Leucine-rich repeat protein SHOC-2 (Shoc2), Mus musculus

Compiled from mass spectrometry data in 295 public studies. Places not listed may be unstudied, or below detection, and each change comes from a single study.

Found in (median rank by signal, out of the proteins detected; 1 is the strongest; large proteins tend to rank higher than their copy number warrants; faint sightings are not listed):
- IMG microglial cells [rank 1400 of 8100 (1 study)]
- muscle stem cells [rank 1400 of 6900 (1 study)]
- paw skin [rank 1800 of 6900 (2 studies, 1400 to 2200)]
- Th17 cells [rank 1800 of 6000 (1 study)]
- granulosa cells [rank 1500 of 3200 (1 study)]
- Hepa 1-6 cells [rank 2100 of 6100 (2 studies, 2000 to 2200)]
- cortex [rank 2200 of 6700 (1 study)]
- retinal progenitor cells [rank 1900 of 4700 (1 study)]
- retina [rank 2300 of 6100 (5 studies, 2300 to 4000)]
- KP-1 cells [rank 1800 of 3600 (1 study)]
- iKras PDAC cells [rank 2100 of 5100 (1 study)]
- primary neurons [rank 2900 of 9200 (1 study)]
- AML12 cells [rank 1900 of 4100 (3 studies, 1800 to 2400)]
- thalamus [rank 2800 of 8800 (1 study)]
- dorsal root ganglion [rank 2800 of 8800 (2 studies, 2700 to 3000)]
- embryonic cerebral cortex [rank 2400 of 6200 (2 studies, 2000 to 2800)]
- cultured hippocampal neurons [rank 2100 of 4400 (1 study)]
- kidney medullary cells [rank 2100 of 4200 (1 study)]
- muscle-tendon junction [rank 1900 of 3400 (1 study)]
- fibroblasts [rank 2600 of 6400 (2 studies, 2400 to 2700)]
- neocortex [rank 2300 of 5100 (1 study)]
- dentate gyrus [rank 2300 of 4700 (1 study)]
- hepatoma cells [rank 3000 of 8600 (1 study)]
- embryo head [rank 2900 of 7400 (1 study)]
- heart left ventricle [rank 2400 of 5000 (1 study)]
- lung fibroblasts [rank 2900 of 7100 (1 study)]
- skeletal muscle [rank 2600 of 5900 (2 studies, 2100 to 3100)]
- NSC-34 cells [rank 2700 of 6300 (1 study)]
- MEF cells [rank 2500 of 5100 (1 study)]
- cortical neurons (Mus musculus with West Nile virus) [rank 2400 of 4800 (1 study)]
- spinal cord stem cell cultures [rank 3000 of 7700 (1 study)]
- T cells [rank 2600 of 5700 (2 studies, 2500 to 2800)]
- spermatocytes [rank 2900 of 7000 (1 study)]
- lymph node T cells [rank 3000 of 7000 (1 study)]
- B16-F10 cells [rank 3100 of 7400 (1 study)]
- bone marrow-derived macrophages [rank 2900 of 6200 (7 studies, 1300 to 3900)]
- tendon [rank 2200 of 3600 (1 study)]
- embryo [rank 2800 of 5700 (1 study)]
- kidney glomerulus [rank 3400 of 8800 (1 study)]
- cancer-associated fibroblasts [rank 2700 of 5500 (1 study)]
- forebrain excitatory neurons [rank 2500 of 4700 (1 study)]
- pluripotent stem cells [rank 3100 of 7000 (1 study)]
- lung neutrophils [rank 2400 of 4000 (2 studies, 2100 to 2600)]
- thoracic aorta [rank 3300 of 7900 (1 study)]
- NIH-3T3 cells [rank 3000 of 6200 (4 studies, 2300 to 3100)]
- podocytes [rank 3300 of 7400 (1 study)]
- mIMCD-3 cells [rank 2700 of 5100 (2 studies, 2300 to 3100)]
- bone marrow neutrophils [rank 2400 of 4100 (2 studies, 2400 to 2500)]
- hippocampal neurons [rank 3300 of 7300 (2 studies, 2800 to 3800)]
- cortical neurons [rank 2900 of 5800 (6 studies, 2200 to 3500)]
- colon epithelial cells [rank 3200 of 6800 (3 studies, 3000 to 3300)]
- adipose tissue [rank 3100 of 6500 (1 study)]
- somites [rank 3400 of 7500 (1 study)]
- KPK cells [rank 2400 of 3700 (1 study)]
- primary myoblasts [rank 2800 of 5000 (2 studies, 2700 to 2900)]
- T-cell blasts [rank 2500 of 4100 (1 study)]
- embryonic fibroblasts [rank 3100 of 6400 (19 studies, middle half 2600 to 3700)]
- pancreas [rank 3400 of 7400 (2 studies, 3300 to 3500)]
- pancreatic islets [rank 3300 of 7200 (4 studies, 2700 to 3600)]
- sciatic nerve [rank 3200 of 6700 (4 studies, 1900 to 4400)]
- tenocytes [rank 3100 of 6200 (1 study)]
- lung [rank 3500 of 7900 (7 studies, 2800 to 4700)]
- bEnd.3 cells [rank 2900 of 5300 (2 studies, 2900 to 3000)]
- anterior presomitic mesoderm [rank 3500 of 7500 (1 study)]
- cerebellum [rank 3300 of 6600 (3 studies, 1900 to 4000)]
- forebrain [rank 3500 of 7600 (1 study)]
- blood myeloid cells [rank 3100 of 6000 (1 study)]
- gonadal white adipocytes [rank 3500 of 7600 (1 study)]
- CGR8 cells [rank 3200 of 6000 (1 study)]
- testis [rank 3600 of 7800 (4 studies, 2200 to 4200)]
- hippocampus [rank 3100 of 5800 (17 studies, middle half 2500 to 3400)]
- hypothalamus [rank 3400 of 7100 (2 studies, 3300 to 3500)]
- small cell lung cancer cells [rank 3100 of 5700 (1 study)]
- head [rank 3100 of 5800 (1 study)]
- ML-1 cells [rank 3400 of 7000 (1 study)]
- spinal cord neural stem cells [rank 3000 of 5400 (1 study)]
- C2C12 cells [rank 3200 of 6100 (2 studies, 2800 to 3600)]
- CD8+ T cells [rank 3500 of 6900 (8 studies, middle half 3200 to 4100)]
- Ba/F3 cells [rank 2900 of 4900 (3 studies, 1600 to 3200)]
- pericytes [rank 2900 of 5000 (1 study)]
- B16 cells [rank 3100 of 5600 (1 study)]
- nucleus accumbens [rank 3100 of 5400 (1 study)]
- BV-2 cells [rank 3500 of 7100 (2 studies, 3000 to 4100)]
- sublingual gland [rank 2600 of 3900 (1 study)]
- brain [rank 3300 of 6000 (23 studies, middle half 3000 to 3900)]
- cardiac outflow tract [rank 3300 of 6200 (1 study)]
- LM3 cells [rank 3200 of 5800 (1 study)]
- ileum [rank 3300 of 6100 (1 study)]
- ovary [rank 3800 of 7900 (1 study)]
- liver endothelial cells [rank 2700 of 4100 (1 study)]
- blood progenitor cells [rank 3900 of 8300 (1 study)]
- posterior presomitic mesoderm [rank 3700 of 7400 (1 study)]
- alveolar macrophages [rank 2700 of 4000 (1 study)]
- small intestine [rank 3600 of 6900 (1 study)]
- distal colon [rank 3400 of 6000 (1 study)]
- CD4+ T cells [rank 3700 of 7100 (6 studies, 2600 to 5000)]
- embryonic stem cells [rank 3400 of 6000 (10 studies, middle half 3100 to 3900)]
- liver [rank 3600 of 6400 (27 studies, middle half 2900 to 4100)]
- heart [rank 3400 of 5900 (1 study)]
- gastric epithelial cells [rank 3000 of 4400 (1 study)]
- diaphragm [rank 3500 of 6100 (1 study)]
- cortical astrocytes [rank 3600 of 6500 (1 study)]
- striatum [rank 3400 of 5700 (7 studies, 1400 to 4200)]
- proximal colon [rank 3500 of 5900 (1 study)]
- cytotoxic T cells [rank 3700 of 6700 (4 studies, 3600 to 4000)]
- stomach [rank 4100 of 8000 (2 studies)]
- B cells [rank 3800 of 6800 (2 studies, 3400 to 4100)]
- Neuro-2a cells [rank 3900 of 7200 (2 studies, 3800 to 4000)]
- peritoneal macrophages [rank 3800 of 6800 (1 study)]
- spleen [rank 4200 of 8300 (5 studies, 3000 to 5300)]
- thymus [rank 4100 of 7900 (2 studies, 3700 to 4600)]
- brown adipose tissue [rank 3800 of 6600 (2 studies, 2500 to 5100)]
- cultured microglia [rank 3900 of 7000 (1 study)]
- colon [rank 4400 of 8800 (3 studies, 2800 to 4500)]
- natural killer cells [rank 3200 of 4600 (1 study)]
- skin fibroblasts [rank 3500 of 5400 (1 study)]
- epididymal white adipose tissue [rank 3900 of 6700 (2 studies, 2900 to 5000)]
- glomeruli [rank 4700 of 9700 (1 study)]
- bone marrow [rank 4200 of 7600 (2 studies, 3900 to 4600)]
- BMA3.1A7 cells [rank 3600 of 5500 (1 study)]
- MH22a cells [rank 3900 of 6300 (1 study)]
- gastruloids [rank 3500 of 5000 (1 study)]
- N9 microglia [rank 3900 of 6300 (1 study)]
- hepatocytes [rank 4200 of 7100 (2 studies, 4100 to 4200)]
- colon epithelium (Mus musculus with Citrobacter rodentium) [rank 4000 of 6300 (1 study)]
- prefrontal cortex [rank 4000 of 6200 (3 studies, 3200 to 4100)]
- cerebral cortex [rank 4200 of 7100 (4 studies, 4100 to 4400)]
- pancreatic cancer cells [rank 4300 of 7100 (1 study)]
- spermatogonia [rank 4300 of 7300 (1 study)]
- kidney [rank 4400 of 7400 (7 studies, 2000 to 4800)]
- activated B cells [rank 4500 of 7800 (2 studies, 4000 to 5000)]
- preosteoclasts [rank 3800 of 5600 (1 study)]
- MIN6 cells [rank 4700 of 8300 (1 study)]
- intestinal epithelial cells [rank 4400 of 7300 (1 study)]
- round spermatids [rank 4400 of 7000 (1 study)]
- microglia [rank 4200 of 6200 (3 studies, 3700 to 4600)]
- pelvis [rank 4200 of 6100 (1 study)]
- Th2 cells [rank 4500 of 7200 (1 study)]
- subcutaneous adipose tissue [rank 5000 of 8700 (1 study)]
- γδT17 cells [rank 4200 of 6100 (1 study)]
- visceral adipose tissue [rank 5200 of 8700 (1 study)]
- intestine [rank 5000 of 8000 (1 study)]
- brain endothelial cells [rank 4700 of 7200 (1 study)]
- spinal cord macrophages [rank 5600 of 8400 (1 study)]

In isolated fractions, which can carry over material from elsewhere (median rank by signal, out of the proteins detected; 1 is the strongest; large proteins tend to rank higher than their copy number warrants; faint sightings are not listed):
- T-cell blasts, T-cell immunological synaptosomes [rank 960 of 3300 (1 study)]
- cortical neuron neurites, neurites [rank 1300 of 4500 (1 study)]
- embryonic stem cells, nucleus [rank 1900 of 6700 (1 study)]

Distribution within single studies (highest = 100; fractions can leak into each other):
- paw skin 100, dorsal spinal cord 52, dorsal root ganglion 43, sciatic nerve 38

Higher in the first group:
- isolated colonic epithelial cells of mice | Citrobacter rodentium infection (14 days) vs uninfected, in Dhps floxed mice | quantified only in floxed infected (n=4)
- EpCAM+ colonic epithelial cells sorted from distal colon of C57BL/6 mice | C. rodentium-attached vs non-attached cells, wild-type infection at 6 dpi | 1.5× (n=3)
- EpCAM+ colonic epithelial cells sorted from distal colon of C57BL/6 mice | C. rodentium-attached vs non-attached cells, CRM12 infection at 6 dpi | 1.3× (n=3)
- neutrophils differentiated from mouse Hoxb8 cells for 4 days vs mouse Hoxb8 cell-derived progenitors, before differentiation | day 4 neutrophils vs day 0 progenitors, control cells | 1.7× (n=3)
- mouse macrophages in culture | Neisseria OMVs (50 µg/mL, 24 h) vs PBS | 1.6× (n=3)
- mouse MH22a hepatoma cells | tirapazamine-resistant subline (kept in 5 µM tirapazamine) vs parental line | 1.4× (n=3)
- testes of adult mice | Mov10l1 conditional knockout vs littermate control | 2.1× (n=5)

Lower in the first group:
- primary B cells from mouse lymph nodes | activated vs naive | 2.2× (n=3)
- B cells purified from lymph nodes of adult C57BL/6 mice | anti-CD40 (40 h) vs naive | 1.9× (n=3)
- B cells purified from lymph nodes of adult C57BL/6 mice | anti-CD40 + IL-4 (40 h) vs naive | 1.7× (n=3)
- B cells purified from lymph nodes of adult C57BL/6 mice | anti-IgM (40 h) vs naive | 2× (n=3)
- B cells purified from lymph nodes of adult C57BL/6 mice | anti-IgM + anti-CD40 (40 h) vs naive | 2.1× (n=3); this study has 2 more such comparisons
- brain of C57BL/6J mice | 4 weeks vs 1 week of age | 1.9× (n=9)
- mouse embryonic fibroblasts and early iPSC colonies during reprogramming with Yamanaka factors | CYLD-deficient vs wild-type, day 3 of reprogramming | 1.9× (n=3)
- mouse embryonic fibroblasts and early iPSC colonies during reprogramming with Yamanaka factors | CYLD-deficient vs wild-type, day 4 of reprogramming | 1.8× (n=3)
- epiblast-like cells differentiated for 48 h from mouse J1 embryonic stem cells vs naive mouse J1 embryonic stem cells cultured in 2i/LIF | epiblast-like cells (48 h differentiation) vs naive embryonic stem cells, both wild type | 1.5× (n=3)
- cytoplasmic fraction of livers from 3-month-old C57BL/6 mice | hepatocyte-specific Atg7 knockout vs control | 1.6×
- cultured primary mouse mast cells | IL-4 vs untreated | 1.5× (n=4)
- purified monocytic myeloid-derived suppressor cells differentiated ex vivo from bone marrow of C57BL/6 mice vs ex vivo differentiated bone marrow-derived myeloid cells of C57BL/6 mice cultured in B16F0-MCSF conditioned medium | monocytic MDSC vs TAM | quantified only in TAM (n=3)
- sorted male germ cells from mouse testis | early pachytene vs zygotene spermatocytes | 1.6× (n=3)

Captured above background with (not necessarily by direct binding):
- streptavidin pull-downs of biotinylated proteins from cultured mouse embryonic cortical neurons | Myc-BirA*-TRIM9 deltaRING pull-down vs Myc-BirA* alone | 3.6× (n=2)

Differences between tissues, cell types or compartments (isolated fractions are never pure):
- extracellular vesicles from mouse 4T1 breast cancer cells | MoVes vs small EVs | 1.6× lower (n=3)
- Mus musculus | brain capillary fraction vs whole brain lysate | 1.8× lower (n=4)
- Mus musculus | cerebellum vs frontal cortex | 1.7× lower (n=8)
- FACS-sorted cells from mouse embryonic stem cell-derived gastruloids | RFP-positive vs reporter-negative cells | 1.7× higher (n=3)
- Mus musculus T-cell blasts | TIS vs parental cell lysate | 8.2× higher (n=3)
- Mus musculus T-cell blasts | exosomes vs parental cell lysate | 2× higher (n=3)
- Mus musculus T-cell blasts | TIS vs parental cell lysate | 7.9× higher (n=3)

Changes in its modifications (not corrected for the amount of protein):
- T71 phosphorylation (O88520): cultured hippocampal neurons from mouse embryos (DIV21) | high KCl (56 mM, 5 min) vs low KCl (5.6 mM, 5 min) | 1.3× lower (n=4)